**CELE_F57F5.1 (Peptidase C1A papain C-terminal domain-containing protein), Caenorhabditis elegans**

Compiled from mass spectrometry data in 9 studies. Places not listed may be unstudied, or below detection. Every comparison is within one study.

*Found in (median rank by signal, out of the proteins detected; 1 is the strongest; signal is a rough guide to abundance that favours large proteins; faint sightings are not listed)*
whole body — rank 580 of 5100 (3 studies, 370 to 1000)
larva — rank 660 of 3300 (1 study)
whole organism — rank 1100 of 4100 (2 studies, 1000 to 1100)
young adult — rank 1200 of 5200 (2 studies, 1200 to 1300)

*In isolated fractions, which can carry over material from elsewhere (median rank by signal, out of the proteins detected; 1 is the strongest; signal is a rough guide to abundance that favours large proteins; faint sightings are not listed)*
whole-animal lysate, insoluble fraction — rank 650 of 2700 (1 study)

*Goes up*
L3 larvae (exiting dauer) vs dauer larvae, in whole daf-2(e1370) mutant Caenorhabditis elegans larvae: 27x (n=3)
daf-2(e1370) vs wild type, both at day 15 of adulthood, in whole adult C. elegans worms: 2.6x (n=4)

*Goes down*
added Sip1 vs no added chaperone, in soluble fraction of lysate from non-synchronized hsp-17 deletion Caenorhabditis elegans heated at 37 °C: 1.5x (n=4)
added Hsp16.2 vs no added chaperone, in insoluble fraction of lysate from non-synchronized hsp-17 deletion Caenorhabditis elegans heated at 37 °C: 1.7x (n=4)
day 15 vs day 1 of adulthood, wild type, in whole adult C. elegans worms: 3x (n=4)
ncl-1 RNAi vs control RNAi at adult day 6, in whole adult Caenorhabditis elegans worms fed E. coli HT115: 1.5x (n=5)
ncl-1 RNAi vs control RNAi at adult day 12, in whole adult Caenorhabditis elegans worms fed E. coli HT115: 1.9x (n=5)
adult day 12 vs adult day 2, both control RNAi, in whole adult Caenorhabditis elegans worms fed E. coli HT115: 3.4x (n=5)

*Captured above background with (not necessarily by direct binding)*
Sip1 pull-down vs pre-immune serum control, at 37 °C, in antiserum co-immunoprecipitations from lysate of mixed-stage Caenorhabditis elegans worms: 2.9x (n=3)
Hsp16.2 pull-down vs pre-immune serum control, at 37 °C, in antiserum co-immunoprecipitations from lysate of mixed-stage Caenorhabditis elegans worms: 2.7x (n=3)